# CL 70:6

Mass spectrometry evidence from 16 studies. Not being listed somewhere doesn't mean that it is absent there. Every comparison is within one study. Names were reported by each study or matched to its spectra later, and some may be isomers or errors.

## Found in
  eggs (Aedes albopictus)  1 study
  GSC 8-11 cells (Homo sapiens)  1 study
  skeletal muscle (Homo sapiens)  1 study
  muscle (Homo sapiens)  1 study
  tongue (Homo sapiens)  1 study
  BT-549 cells (Homo sapiens)  1 study
  RCC4 cells (Homo sapiens)  1 study
  epididymal adipose tissue (Mus musculus)  1 study
  cerebral cortex (Mus musculus)  1 study
  liver (Mus musculus)  1 study
  skeletal muscle (Mus musculus)  1 study
  RAW264.7 cells (Mus musculus)  1 study
  kidney (Mus musculus)  1 study
  inguinal adipose tissue (Mus musculus)  1 study
  perigonadal adipose tissue (Mus musculus)  1 study
  cultured cells (Mycoplasma mycoides)  1 study
  brown adipose tissue (Rattus norvegicus)  1 study

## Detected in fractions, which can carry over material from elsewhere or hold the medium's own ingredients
  RAW264.7 cells, mitochondria (Mus musculus)  1 study
  RAW264.7 cells, nucleus (Mus musculus)  1 study
  heart, mitochondria (Mus musculus)  1 study
  gastrocnemius muscle, mitochondria (Rattus norvegicus)  1 study

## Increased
  high cholesterol/high fat diet vs normal diet, both Ldlr knockout — thioglycollate-elicited peritoneal macrophages of male mice — 1.8× (n=9)

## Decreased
  aged (112 weeks) vs young (8 weeks) — cerebral cortex of male C57BL/6J mice — 2.9× (n=5)